**TSC22D2 TSC22 domain family protein 2, Homo sapiens**

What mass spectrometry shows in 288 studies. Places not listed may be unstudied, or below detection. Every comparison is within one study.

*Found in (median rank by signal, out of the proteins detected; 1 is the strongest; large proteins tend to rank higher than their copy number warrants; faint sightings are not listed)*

  cultured adipocytes  #1500 of 6000 (1 study)
  iPSC-derived myoblasts  #1500 of 5700 (1 study)
  IMR-90 cells  #1800 of 7500 (1 study)
  RERF-LC-KJ cells  #1300 of 3300 (1 study)
  myoblasts  #1300 of 3400 (1 study)
  cortical organoids  #1800 of 6100 (1 study)
  myoblasts (Homo sapiens with Zika virus)  #1300 of 3300 (1 study)
  motor cortex  #1300 of 3000 (1 study)
  BeWo b30 cells  #1600 of 4000 (1 study)
  bronchial epithelial cells (Homo sapiens with Severe acute respiratory syndrome coronavirus 2)  #1900 of 5400 (1 study)
  WI-38 cells  #1300 of 2500 (1 study)
  bronchial epithelial cells (Homo sapiens with Severe acute respiratory syndrome-related coronavirus)  #2000 of 5400 (1 study)
  perirhinal cortex  #1900 of 4900 (1 study)
  SGBS preadipocytes  #1400 of 2600 (1 study)
  synovial fibroblasts  #1300 of 2200 (1 study)
  temporal lobe  #1800 of 3800 (1 study)
  MRC-5 cells (Homo sapiens with Simian adenovirus Y25 with Severe acute respiratory syndrome coronavirus 2)  #2200 of 5900 (1 study)
  right atrium  #2100 of 5200 (1 study)
  SiHa cells (Homo sapiens with Human papillomavirus type 16)  #1800 of 3900 (1 study)
  occipital cortex  #1800 of 3800 (1 study)
  LX-2 cells  #2500 of 7300 (2 studies, 2500 to 2600)
  entorhinal cortex  #2100 of 4800 (1 study)
  heart  #1600 of 2800 (1 study)
  BT-549 cells  #1800 of 3400 (1 study)
  glioma stem cells  #2600 of 7000 (1 study)
  MRC-5 cells  #2400 of 5900 (1 study)
  bronchial epithelial cells  #2300 of 5500 (1 study)
  colon submucosa/wall  #1700 of 3000 (1 study)
  choroid plexus organoids  #2500 of 6300 (1 study)
  H441 cells  #2800 of 7700 (2 studies, 2700 to 2900)
  testis  #2400 of 5700 (1 study)
  SaOS-2 cells  #2700 of 7000 (1 study)
  iPSC-derived cardiomyocytes  #2600 of 6100 (4 studies, 1600 to 7600)
  ABC-1 cells  #1900 of 3300 (1 study)
  trophoblast stem cells  #2200 of 4400 (1 study)
  intestinal organoid monolayers (Homo sapiens with microbial community)  #2700 of 6300 (1 study)
  induced neurons  #2900 of 7600 (3 studies, 2500 to 6000)
  dermal fibroblasts  #2600 of 5800 (3 studies, 1400 to 3400)
  liver spheroids  #2600 of 5900 (1 study)
  temporal cortex  #2500 of 5300 (1 study)
  RCC4 cells  #2800 of 6300 (1 study)
  hippocampus  #2400 of 4700 (2 studies)
  PANC-1 cells  #3100 of 7800 (3 studies, 3100 to 3300)
  EBC-1 cells  #2500 of 5000 (2 studies, 1600 to 3400)
  pancreatic cancer cells  #3000 of 7000 (2 studies, 1300 to 4700)
  endometrium  #2300 of 4000 (1 study)
  dental pulp stem cells  #2400 of 4400 (1 study)
  cardiac organoids  #2900 of 6600 (1 study)
  parietal cortex  #2200 of 3700 (1 study)
  CA1 region of hippocampus  #2700 of 5300 (1 study)
  frontal lobe  #2000 of 2900 (1 study)
  midbrain organoids  #3000 of 6300 (1 study)
  umbilical vein endothelial cells  #2900 of 5900 (3 studies, 2300 to 3400)
  tumor-associated macrophages  #2600 of 4700 (2 studies, 910 to 4200)
  right atrial appendage  #2400 of 3900 (1 study)
  colon organoids  #3200 of 6800 (1 study)
  MD55A3 cells  #3400 of 7700 (1 study)
  HEK293T cells  #3000 of 6200 (11 studies, middle half 2500 to 4800)
  placenta barrier model  #3200 of 7000 (1 study)
  cholangiocytes  #3400 of 7500 (1 study)
  skin fibroblasts  #2800 of 5100 (4 studies, 1900 to 3000)
  foreskin fibroblasts  #3300 of 7200 (1 study)
  left ventricle  #3200 of 6700 (2 studies, 2500 to 3900)
  SNU-387 cells  #3200 of 6300 (2 studies, 1700 to 4600)
  CHME3 cells  #2500 of 3800 (1 study)
  induced hepatocytes  #3100 of 5900 (1 study)
  GAMG cells  #3400 of 7000 (2 studies, 3200 to 3600)
  HCT116 cells  #3500 of 7400 (7 studies, 2600 to 7100)
  brain  #2700 of 4300 (2 studies, 2200 to 3100)
  pluripotent stem cells  #3100 of 5600 (1 study)
  cerebral organoids  #3400 of 6800 (3 studies, 2400 to 4200)
  frontal cortex  #3000 of 5300 (2 studies, 2500 to 3500)
  premotor cortex  #2600 of 3700 (1 study)
  A375 cells  #3600 of 7400 (2 studies, 3000 to 4300)
  kidney organoids  #2800 of 4200 (1 study)
  granulosa cells  #3200 of 5700 (1 study)
  A549-hACE2 cells (Homo sapiens with Severe acute respiratory syndrome coronavirus 2)  #3500 of 6700 (1 study)
  U-87 MG cells  #3800 of 7900 (2 studies, 2700 to 4800)
  LPS141 cells  #3900 of 8200 (1 study)
  K562 cells  #3600 of 7100 (13 studies, middle half 3500 to 4100)
  stem cell-derived cardiomyocyte aggregates  #2700 of 4000 (1 study)
  A549-hACE2 cells  #3500 of 6700 (1 study)
  BJ-5ta cells  #3500 of 6400 (1 study)
  VL-17A cells  #3400 of 6100 (1 study)
  KGN cells  #2900 of 4600 (2 studies, 2400 to 3400)
  hippocampal graft (Homo sapiens with Mus musculus)  #3800 of 7600 (1 study)
  U2OS cells  #3600 of 6900 (6 studies, 2600 to 6500)
  SCC13 cells  #2900 of 4400 (1 study)
  stem cell-derived islets  #3100 of 4700 (1 study)
  HT-1080 cells  #4100 of 8500 (2 studies, 4000 to 4200)
  PC-3 cells  #3800 of 7000 (4 studies, 1400 to 5600)
  embryoid bodies  #3900 of 7200 (1 study)
  LM3 cells  #3400 of 5300 (1 study)
  SUM159PT cells  #3700 of 6400 (1 study)
  Mast97 cells  #4400 of 8700 (1 study)
  NCI-H1975 cells  #4200 of 7900 (1 study)
  iPSC-derived neurons  #4200 of 8100 (3 studies, 3600 to 4600)
  COR-L24 cells  #4300 of 8500 (1 study)
  interventricular septum  #3500 of 5400 (1 study)
  EA.hy926 cells  #4200 of 7900 (2 studies, 3100 to 5200)
  induced pluripotent stem cells  #4200 of 7700 (8 studies, middle half 3500 to 4600)
  MAST109 cells  #4400 of 8700 (1 study)
  BLM cells  #4200 of 7700 (1 study)
  brain microvascular endothelial cells  #3500 of 5300 (1 study)
  HFFF-TERT fibroblasts (Homo sapiens with human cytomegalovirus)  #3600 of 5800 (1 study)
  luminal progenitor cells  #3700 of 5800 (1 study)
  aortic endothelial cells  #3800 of 6100 (2 studies, 2400 to 5200)
  MDA-MB-468 cells  #5000 of 11000 (1 study)
  monocyte-derived macrophages  #3800 of 6300 (2 studies, 3600 to 4100)
  fibroblasts  #4100 of 7300 (3 studies, 2000 to 4800)
  SK-MEL-147 cells  #4300 of 8000 (1 study)
  MDA-MB-231 cells  #3900 of 6300 (8 studies, middle half 2400 to 4500)
  HEK293 cells  #4100 of 7200 (16 studies, middle half 3200 to 4800)
  Calu-3 cells (Homo sapiens with Severe acute respiratory syndrome coronavirus 2)  #4300 of 7500 (2 studies, 4100 to 4400)
  22Rv1 cells  #3900 of 6100 (2 studies, 3000 to 4700)
  MCF-7 cells  #4200 of 7100 (8 studies, middle half 3600 to 4700)
  SKOV3-IP1 cells  #4000 of 6300 (1 study)
  enteroids  #4000 of 6300 (1 study)
  iPSC-derived retinal pigment epithelium  #4400 of 7600 (1 study)
  iPSC-derived midbrain progenitor cells  #4200 of 6700 (1 study)
  A431 cells  #4500 of 7900 (1 study)
  lymphoma cell lines  #4900 of 9100 (1 study)
  SNU-423 cells  #4200 of 6600 (1 study)
  KCNR cells  #4800 of 8700 (1 study)
  H460 cells  #4100 of 6500 (1 study)
  colorectal cancer organoids  #4100 of 6400 (1 study)
  HFFF-TERT fibroblasts (Homo sapiens with Vaccinia virus)  #4300 of 7200 (1 study)
  intestinal epithelial cell monolayers  #3800 of 5500 (1 study)
  RKO cells  #4400 of 7300 (3 studies, 3300 to 4700)
  QBI-293 cells  #4300 of 7000 (1 study)
  cultured cancer cells  #4700 of 8300 (1 study)
  U937 cells  #4200 of 6400 (1 study)
  293T cells (Homo sapiens with Severe acute respiratory syndrome coronavirus 2)  #4500 of 7600 (1 study)
  iPSC-derived midbrain dopaminergic neurons  #4300 of 6800 (2 studies, 4000 to 4600)
  blood outgrowth endothelial cells  #4800 of 8300 (1 study)
  microglia  #4500 of 7200 (1 study)
  OVCAR-8 cells  #4100 of 6000 (1 study)
  lung  #5300 of 9800 (2 studies)
  Ramos cells  #4400 of 6800 (1 study)
  white matter  #4400 of 6900 (1 study)
  HUVEC-CS cells  #4100 of 5900 (1 study)
  head and neck squamous cell carcinoma tumor  #5100 of 9200 (1 study)
  KYSE-270 cells  #4900 of 8300 (1 study)
  293T cells  #4700 of 7600 (1 study)
  Caco-2 cells (Homo sapiens with Severe acute respiratory syndrome coronavirus 2)  #4300 of 6300 (2 studies, 3400 to 5200)
  colon cancer cells  #4200 of 6100 (1 study)
  Huh7 cells (Homo sapiens with Severe acute respiratory syndrome coronavirus 2)  #4700 of 7600 (1 study)
  SH-SY5Y cells  #5000 of 8700 (3 studies, 5000 to 6200)
  peripheral blood mononuclear cells  #4400 of 6600 (1 study)
  lentoid bodies  #5100 of 8700 (1 study)
  KBM-7 cells  #4700 of 7500 (1 study)
  HAP1 cells  #4800 of 7800 (4 studies, 3900 to 6500)
  brain endothelial cells  #5000 of 8500 (1 study)
  fibroblasts (Homo sapiens with Murine respirovirus)  #4700 of 7300 (1 study)
  SEM cells  #5000 of 8100 (1 study)
  HaCaT cells  #5100 of 8400 (1 study)
  Huh7 cells  #5000 of 8200 (5 studies, 3800 to 6300)
  HepG2 cells  #4800 of 7600 (4 studies, 4200 to 5400)
  cardiac endothelial cells  #5100 of 8400 (1 study)
  iPSC-derived astrocytes (Homo sapiens with JC polyomavirus)  #4800 of 7600 (1 study)
  liver sinusoidal endothelial cells  #4600 of 6800 (1 study)
  Jurkat cells  #4800 of 7500 (1 study)
  prefrontal cortex  #5200 of 8500 (1 study)
  PSN1 cells  #5300 of 8900 (1 study)
  A549 cells (Homo sapiens with Influenza A virus)  #5300 of 8800 (2 studies, 4900 to 5700)
  OECM-1 cells  #4600 of 6700 (1 study)
  HMC3 cells  #5200 of 8200 (1 study)
  mesenchymal stem cells  #5000 of 7500 (1 study)
  lung endothelial cells  #5300 of 8500 (1 study)
  kidney endothelial cells  #5400 of 8500 (1 study)
  SW480 cells  #5400 of 8500 (1 study)
  liver endothelial cells  #5400 of 8400 (1 study)
  Flp-In T-REx 293 cells  #5400 of 8300 (1 study)
  SK-MEL-28 cells  #6200 of 11000 (1 study)
  T-REx-293 cells  #5600 of 8900 (1 study)
  melanoma cells  #5100 of 7400 (1 study)
  A549 cells  #5200 of 7700 (6 studies, 3500 to 6000)
  urothelial cells (Homo sapiens with BK polyomavirus)  #5200 of 7500 (1 study)
  HUVEC  #5500 of 8500 (1 study)
  urothelial cells  #5300 of 7500 (1 study)
  HMy2.C1R cells  #5300 of 7700 (1 study)
  prostate cancer cells  #6200 of 9600 (1 study)
  kidney tubular epithelial cells  #6100 of 9200 (1 study)
  embryonic stem cells  #6100 of 9300 (2 studies, 6000 to 6100)
  LS180 cells  #7100 of 11000 (1 study)
  1321N1 cells  #7300 of 11000 (1 study)

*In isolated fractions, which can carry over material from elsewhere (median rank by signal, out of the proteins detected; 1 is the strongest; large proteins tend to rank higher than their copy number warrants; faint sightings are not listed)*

  IMR-90 cells, soluble fraction  #750 of 7100 (1 study)

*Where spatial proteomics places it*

  cytosol  U2OS cells, HEK293 cells, SGBS adipocytes, SGBS preadipocytes
  cytosol, including cytoskeleton  HCC827 cells, MCF7 cells

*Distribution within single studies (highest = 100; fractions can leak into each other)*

  MCF7 cells 100, HCC1937 cells 86, BT-549 cells 78, HCC70 cells 67, down to SK-BR-3 cells 34
  HCC38 cells 100, MCF7 cells 68, MDA-MB-157 cells 53, BT-20 cells 50, down to T47D cells 30
  foreskin fibroblasts 100, embryoid bodies 74, induced pluripotent stem cells 56
  SK-MEL-3 cells 100, SK-MEL-1 cells 97, SH-4 cells 93, RPMI-7951 cells 71, down to G-361 cells 49
  COR-L24 cells 100, KYSE-270 cells 57, SU.86.86 cells 25, TT cells 15
  HLE cells 100, PH5CH hepatocytes 34, SNU-182 cells 32, SNU-387 cells 22, down to HepG2 cells 4
  LPS141 cells 100, NCI-H1975 cells 84, BLM cells 77, K562 cells 75, down to Jurkat cells 16
  HLE cells 100, PH5CH cells 34, SNU-182 cells 32, PH5CH-LTm cells 29, down to HepG2 cells 4
  NCI-H1975 cells culture medium 100, NCI-H1437 cells culture medium 55, NCI-H23 cells culture medium 44

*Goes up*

  human 22Rv1 prostate cancer cells vs human RWPE-1 benign prostate epithelial cells; 22Rv1 prostate cancer cells vs benign RWPE-1 cells, both in MEM: 1.8-fold (n=3)
  human acute myeloid leukaemia cells; TGS1 knockdown vs control shRNA: 1.8-fold (n=3)
  primary normal human bronchial epithelial cells (NHBE) grown in culture; SARS-CoV-2 infection vs mock, both vehicle-treated: 1.6-fold (n=6)
  human BT474 breast cancer cells; 20 µM E2 vs untreated: 1.7-fold (n=4)
  human BT-549 breast cancer cells vs human MCF-10A breast epithelial cells; BT-549 triple-negative breast cancer cells vs non-tumorigenic MCF-10A cells: 11-fold (n=9)
  human Calu-3 cells; SARS-CoV-2 infection (24 h) vs mock: 1.6-fold (n=3)
  cultured human cells; FBL knockdown vs scrambled control, 96 h: 1.4-fold (n=3)
  embryoid bodies differentiated from human HS980 embryonic stem cells vs human HS980 embryonic stem cells; embryoid body differentiation vs undifferentiated stem cells: 1.5-fold (n=3)
  FACS-sorted erythroid cells from in vitro differentiation of human CD34+ hematopoietic stem and progenitor cells; polychromatophilic stage vs late basophilic stage: 1.5-fold (n=4)
  FACS-sorted erythroid cells from in vitro differentiation of human CD34+ hematopoietic stem and progenitor cells; orthochromatic stage vs polychromatophilic stage: 1.5-fold (n=4)
  patient-derived GNS166 glioma stem cells cultured as adherent neural stem cell cultures; 5 µM FRB44 vs untreated: 1.6-fold (n=4)
  human HCT-116 colon cancer cells; CB039 (24 h) vs DMSO: 1.7-fold (n=4)
  human HCT-116 colon cancer cells; CB093 (24 h) vs DMSO: 1.7-fold (n=4)
  human HEK293T cells; chronic heat stress 39 °C for 4 days vs 37 °C, Hsp90β knockout: 2.2-fold (n=3)
  CD34-positive hematopoietic stem cells from mobilized peripheral blood of healthy donors, expanded in vitro; 14 days on 3D PDMS scaffolds vs day 0: 1.7-fold (n=4)
  human HT-1080 fibrosarcoma cells; elesclomol with CuCl2 vs vehicle (DMSO): 1.4-fold (n=3)
  H9 human embryonic stem cells differentiating into induced neurons by NGN2 induction; day 1 vs day 0 of neuronal differentiation: 1.6-fold (n=2)
  H9 human embryonic stem cells differentiating into induced neurons by NGN2 induction; day 2 vs day 0 of neuronal differentiation: 1.7-fold (n=2)
  H9 human embryonic stem cells differentiating into induced neurons by NGN2 induction; day 4 vs day 0 of neuronal differentiation: 2.1-fold (n=2)
  H9 human embryonic stem cells differentiating into induced neurons by NGN2 induction; day 6 vs day 0 of neuronal differentiation: 2.9-fold (n=2); this study has 3 more such comparisons
  human iPSC-derived cells carrying doxycycline-inducible NGN2, cultured feeder-free; day 7 of neuronal induction vs undifferentiated iPSCs: 1.9-fold (n=3)
  human iPSC-derived cells carrying doxycycline-inducible NGN2, cultured feeder-free; day 14 of neuronal induction vs undifferentiated iPSCs: 1.8-fold (n=3)
  human iPSC-derived cardiomyocytes; day 60 vs day 5 of maturation, wild type: 5.9-fold (n=3)
  human induced pluripotent stem cells differentiated into keratinocytes in culture; day 17 of differentiation vs day 0: 2.4-fold (n=5)
  human Ff-I01 iPSCs differentiated into hepatocyte-like cells in 2D culture; day 11 of differentiation vs day 0 iPSCs: 1.7-fold (n=3)
  human Ff-I01 iPSCs differentiated into hepatocyte-like cells in 2D culture; day 13 of differentiation vs day 0 iPSCs: 1.8-fold (n=3)
  human K029A melanoma cells; chronic BRAF-inhibitor resistant vs parental, both DMSO-treated: 1.7-fold (n=3)
  human LUHMES cells differentiated towards neurons in culture; day 15 of differentiation vs day 0, wild type: 2.1-fold (n=3)
  human MCF10A cells; TGF-β1 (10 days) vs untreated: 1.4-fold (n=2)
  human MCF7 breast cancer cells; long-term estrogen-deprived (LTED) vs parental, both serum-starved and unstimulated: 1.6-fold (n=3)
  human MDA-MB-231 breast cancer cells; palbociclib (7 days) vs DMSO, in serum-containing medium: 2.3-fold (n=2)
  human MDA-MB-231 breast cancer cells; palbociclib (7 days) vs DMSO, serum-free medium for the last 24 h: 2.3-fold (n=3)
  serum-free culture medium of human MDA-MB-231 breast cancer cells; palbociclib (7 days) vs DMSO: 1.6-fold (n=3)
  human MDA-MB-231 breast cancer cells vs human MCF-10A breast epithelial cells; MDA-MB-231 triple-negative breast cancer cells vs non-tumorigenic MCF-10A cells: 7.1-fold (n=9)
  primary human myotubes differentiated in culture from skeletal muscle myoblasts in serum-free medium; IGF1 supplementation vs none, day 5 of differentiation: 1.8-fold (n=4)
  primary human myotubes differentiated in culture from skeletal muscle myoblasts in serum-free medium; day 10 vs day 1 of differentiation, without IGF1: 2.6-fold (n=4)
  human PC3 prostate cancer cells vs human RWPE-1 benign prostate epithelial cells; PC3 prostate cancer cells vs benign RWPE-1 cells, both in MEM: 1.7-fold (n=3)
  human ReNcell neural stem cells differentiated into neurons; day 8 vs day 0 of neuronal induction, 2D culture: 1.5-fold (n=2)
  human ReNcell neural stem cells differentiated into neurons; day 18 vs day 0 of neuronal induction, 2D culture: 1.4-fold (n=2)
  human RPE1 cells arrested in G1 with palbociclib; palbociclib alone (enlarged) vs palbociclib plus Torin1 for 6 days: 1.3-fold (n=3)
  human SH-SY5Y neuroblastoma cells; differentiation for 10 days vs undifferentiated, wild type: 5.7-fold (n=3)
  human SW1222 colorectal cancer cells; acidic pH 6.4 vs pH 7.4, both in hypoxia: 2.2-fold (n=3)
  human naive pluripotent stem cells differentiated in 2D culture toward trophectoderm; 2% DMSO vs N2B27 medium without DMSO: 1.6-fold
  human U1 promonocytic cells latently infected with HIV-1; prostratin vs untreated: 1.4-fold (n=3)

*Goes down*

  migrasomes purified from human 786-O renal carcinoma cells; ITM2B knockdown vs control: 1.5-fold (n=3)
  primary B cells isolated from human peripheral blood and cultured; EBV infection (4 days) vs uninfected: 1.9-fold (n=3)
  primary B cells isolated from human peripheral blood and cultured; EBV infection (7 days) vs uninfected: 2.2-fold (n=3)
  primary B cells isolated from human peripheral blood and cultured; EBV infection (14 days) vs uninfected: 2.1-fold (n=3)
  primary B cells isolated from human peripheral blood and cultured; EBV infection (28 days) vs uninfected: 2.5-fold (n=3)
  primary human brain microvascular endothelial cells expanded in culture; 100 µM paraquat (24 h) vs untreated: 1.6-fold (n=3)
  brain microvessels isolated from post-mortem human cortex; development group (neonates and infants) vs children and adults: 2.2-fold (n=10)
  human fibroblast cells; Sendai virus (6 h) vs uninfected: 1.4-fold (n=2)
  human HEK293T cells; MG132 vs DMSO in complete medium: 1.6-fold (n=4)
  human induced pluripotent stem cells 201B7 vs human dermal fibroblasts HDF1388 in culture; iPSC 201B7 vs parental dermal fibroblasts: 2.9-fold (n=3)
  human K562 chronic myeloid leukemia cells and their imatinib-resistant derivative ImR; imatinib-resistant ImR vs parental K562, both drug-free: 1.8-fold (n=4)
  human KGN granulosa tumor cells; PUM2 siRNA vs non-targeting siRNA: 1.8-fold (n=3)
  human MCF7 breast cancer cells; STARD7 shRNA knockdown vs control shRNA: 1.9-fold (n=3)
  human MM1.S multiple myeloma cells; dexamethasone plus spironolactone 10 µM vs solvent control: 1.6-fold (n=4)
  human MOLM-14 acute myeloid leukemia cells; crenolanib plus HPI-1 combination vs DMSO control: 1.4-fold (n=3)
  full-thickness skin biopsies from leg wounds of healthy older adults; 7 days after wounding vs 1 day after wounding: 1.5-fold (n=14)
  human SW620 colorectal adenocarcinoma cells vs human SW480 colorectal adenocarcinoma cells; SW620 vs SW480 cells: 1.4-fold (n=3)
  human U937 promonocytic cells; DON vs untreated: 1.3-fold (n=3)

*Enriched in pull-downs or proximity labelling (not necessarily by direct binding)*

  APEX2 proximity-labelling streptavidin pull-downs from human HEK293 Flp-In T-REx cells; APEX2-ULK1 vs APEX2 alone, both with non-targeting siRNA: 4-fold (n=3)
  anti-GFP pull-downs from human HEK293 cells; GFP-NRBP1 pull-down vs wild-type cells (no GFP), untreated: 50-fold (n=5, technical repeats)
  anti-GFP pull-downs from human HEK293 cells; GFP-NRBP1 pull-down vs wild-type cells (no GFP), both treated with 0.5 M sorbitol for 30 min: 39-fold (n=5, technical repeats)
  GlcNAz click-chemistry pull-downs from human HEK293T cells; GlcNAz labeling vs no GlcNAz: 6.8-fold (n=3)
  streptavidin pull-downs of biotinylated proteins from human HEK293T cells; APEX2-HspB2 with equimolar HspB3 vs APEX2-NLS control: 2.3-fold (n=2)
  streptavidin pull-downs of biotinylated proteins from human HEK293T cells transiently expressing APEX2 fusion proteins; GPER1-APEX2 with estradiol vs APEX2-NES control: quantified only in GPER1-APEX2 + E2 (n=3)
  anti-FLAG/STREP affinity purifications from human HEK293T cells; FLAG-STREP-Elongin-C/MYC-Elongin-B pull-down vs FLAG-STREP empty vector pull-down: quantified only in Elongin-C bait (n=3)
  primary high-grade serous ovarian cancer cells derived from patient ascites and cultured ex vivo; 3D spheres enriched for cancer stem cells vs adherent 2D culture: 3-fold (n=10)
  APEX2 proximity-labelling streptavidin pull-downs from human U2OS Flp-In T-REx cells expressing mitochondria-anchored FRB-FIS1; APEX2-ULK1 wild type vs APEX2 alone, both tethered to mitochondria: 3.8-fold (n=3)

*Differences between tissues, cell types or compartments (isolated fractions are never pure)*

  Homo sapiens CD4+ T cells; membrane/organelle fraction vs cytosol, resting cells: 2.5-fold lower (n=3)
  Homo sapiens; fibroblasts vs iPSCs: 1.8-fold higher (n=3)
  human HEK293T cells expressing cleavable epitope-tagged SEC61b; microsomes vs cell lysate: 1.8-fold lower (n=3)
  Homo sapiens; HepG2 cells vs PH5CH hepatocytes: 7.8-fold lower (n=3)
  Homo sapiens iPSC-derived cortical neurons; neurites vs somata, wild-type ZNF804A: 2.3-fold higher (n=5)

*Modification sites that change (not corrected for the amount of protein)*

  S171 phosphorylation (O75157): human PANC-1 pancreatic carcinoma cells; vvDD-IL2 vaccinia virus infection vs mock: 1.3-fold lower (n=4)
  S205 phosphorylation (O75157): human cardiac myocytes (HCM) in culture; 10% serum (10 min) vs untreated: 18-fold lower (n=4)
  S205 phosphorylation (O75157): human HaCaT cells; 10% serum (10 min) vs untreated: 1.9-fold higher (n=4)
  S205 phosphorylation (O75157): human ML-1 cells; 10% serum (10 min) vs untreated: 1.7-fold higher (n=4)
  S205 phosphorylation (O75157): differentiated human SGBS adipocytes at day 12 vs human SGBS preadipocytes; differentiated adipocytes (solvent) vs preadipocytes: quantified only in preadipocytes (n=4)
  S598 phosphorylation (O75157): human HaCaT cells; 10% serum (10 min) vs untreated: 8-fold higher (n=4)
  S598 phosphorylation (O75157): human hepatocellular carcinoma cells, phosphopeptide-enriched; glucagon vs vehicle: 13-fold higher (n=4)
  S598 phosphorylation (O75157): human MIA PaCa-2 cells; 10% serum (10 min) vs untreated: 2.8-fold higher (n=4)
  S598 phosphorylation (O75157): human U251 glioblastoma cells; 10 µM L41 (72 h) vs untreated: 2-fold lower (n=4)